# Mycobacterium tuberculosis PPE33 Uncharacterized PPE family protein PPE33

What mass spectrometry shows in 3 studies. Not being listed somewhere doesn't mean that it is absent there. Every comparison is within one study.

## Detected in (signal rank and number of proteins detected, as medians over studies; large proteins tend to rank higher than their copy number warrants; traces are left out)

cultured cells [rank 1400 of 2500 (1 study)]

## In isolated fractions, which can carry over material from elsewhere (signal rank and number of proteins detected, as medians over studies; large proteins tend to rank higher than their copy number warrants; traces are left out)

cultured cells, culture medium [rank 200 of 730 (1 study)]

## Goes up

acid stress pH 4.5 vs pH 6.5 — cell lysate of Mycobacterium tuberculosis clinical isolate S169 cultures — 1.6× (n=3)

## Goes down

acid stress pH 4.5 vs pH 6.5 — culture filtrate of Mycobacterium tuberculosis clinical isolate S169 cultures — 1.8× (n=3)